Alox12, Polyunsaturated fatty acid lipoxygenase ALOX12, Mus musculus

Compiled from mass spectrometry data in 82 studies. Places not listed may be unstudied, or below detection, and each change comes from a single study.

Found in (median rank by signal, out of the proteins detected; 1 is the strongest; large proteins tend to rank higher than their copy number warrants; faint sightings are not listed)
- blood plasma — no. 480 of 1100 (3 studies, 430 to 700)
- spleen — no. 1300 of 6600 (11 studies, middle half 1200 to 1700)
- forearm bone — no. 1400 of 6400 (1 study)
- blood basophils — no. 1100 of 3700 (1 study)
- bone marrow — no. 1700 of 7600 (2 studies, 1400 to 2000)
- saliva — no. 1000 of 2700 (1 study)
- femur — no. 1900 of 6200 (1 study)
- kidney glomerulus — no. 2300 of 8800 (1 study)
- glomerular endothelial cells — no. 1600 of 4000 (1 study)
- glomeruli — no. 2500 of 9700 (1 study)
- paw skin — no. 2200 of 6900 (2 studies, 2100 to 2200)
- subcutaneous white adipose tissue — no. 2300 of 5900 (2 studies, 540 to 4100)
- aorta — no. 1900 of 4000 (2 studies, 1400 to 2500)
- right atrium — no. 2400 of 5500 (2 studies, 1900 to 2900)
- cardiomyocytes — no. 2400 of 5500 (1 study)
- soleus muscle — no. 2300 of 4900 (4 studies, 1800 to 3100)
- heart left ventricle — no. 2400 of 5100 (2 studies, 2000 to 2800)
- lung — no. 2600 of 6000 (14 studies, middle half 1900 to 3200)
- splenic red pulp macrophages — no. 2800 of 6400 (1 study)
- right ventricle — no. 2300 of 3600 (2 studies, 1500 to 3200)
- heart — no. 2700 of 4700 (11 studies, middle half 2200 to 2900)
- stomach — no. 3600 of 7700 (2 studies, 2900 to 4200)
- liver endothelial cells — no. 2600 of 4100 (1 study)
- liver sinusoidal endothelial cells — no. 3600 of 6500 (1 study)
- brain endothelial cells — no. 3300 of 5500 (3 studies, 2500 to 3500)
- adipose tissue — no. 3700 of 6500 (1 study)
- gonadal white adipocytes — no. 4100 of 7600 (1 study)
- left atrium — no. 3500 of 5500 (1 study)
- thoracic aorta — no. 4200 of 7900 (1 study)
- left ventricle — no. 3400 of 5200 (2 studies, 3000 to 3800)
- forebrain — no. 4100 of 7600 (1 study)
- gonadal adipose tissue — no. 4000 of 6400 (1 study)
- liver — no. 4400 of 7600 (10 studies, middle half 4000 to 4900)
- kidney — no. 5000 of 7900 (5 studies, 3900 to 6100)
- testis — no. 5200 of 8400 (1 study)

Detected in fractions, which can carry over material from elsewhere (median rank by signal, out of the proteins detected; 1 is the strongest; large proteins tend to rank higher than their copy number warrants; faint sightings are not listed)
- bone marrow, cytoplasm — no. 380 of 8000 (1 study)

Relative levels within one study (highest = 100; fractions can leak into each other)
- glomerular endothelial cells 100
- lung 100, spleen 1
- spleen 100, bone marrow 80, lung 67, heart 31, down to gonadal adipose tissue 22
- paw skin 100, dorsal spinal cord 36, sciatic nerve 19, dorsal root ganglion 18

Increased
- brain of C57BL/6J mice; 4 weeks vs 1 week of age: 2.8x (n=9)
- kidney of C57BL/6J mice; 4 weeks vs 1 week of age: 2.5x (n=10)
- kidney of male mice; ischemia-reperfusion injury vs sham, both on control diet: 1.9x (n=3)
- liver of C57BL/6J mice; 4 weeks vs 1 week of age: 7.3x (n=10)
- spleen of C57BL/6J mice; 4 weeks vs 1 week of age: 1.8x (n=10)

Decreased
- blood plasma of C57BL/6 (Black) mice; 5 days after Trypanosoma brucei brucei infection vs before infection, in control Black mice: quantified only in Black, uninfected (n=4)
- heart tissue of mice; heterozygous Chchd10 mutant knock-in vs wild type: 1.5x (n=4)
- livers of adult female mice after 24 h fasting; hepatocyte Tsc1 knockout vs wild type: 1.5x (n=4)
- livers of adult female mice after 24 h fasting; hepatocyte Tsc1 knockout with RagA GTP vs wild type: 1.6x (n=4)
- lung tissue of mice; bleomycin-induced fibrosis at day 28 vs healthy day 0: 2x (n=4)
- lung of adult C57BL/6J mice; bleomycin (21 days) vs PBS, in wild type: 1.4x (n=3)
- right ventricle of mice; Pkp2 conditional knockout vs control: 1.4x (n=5)
- tears of adult female mice; corneal abrasion (18 h) vs basal, in Pax6+/+ mice: 1.6x (n=5)

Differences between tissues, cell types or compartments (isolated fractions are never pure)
- Mus musculus; lung vs kidney: quantified only in lung (n=3)
- Mus musculus nuclear extract; lung vs liver, ZT10: quantified only in Lung ZT10 (n=3)
- Mus musculus; mesangial cells vs endothelial cells: 3.2x lower (n=5)
- Mus musculus; pDC vs cDC2: 5.6x lower (n=4)
- Mus musculus; podocytes vs endothelial cells: quantified only in endothelial (n=5)
- heart tissue of mice; right atrium vs right ventricle: 3.6x higher (n=3)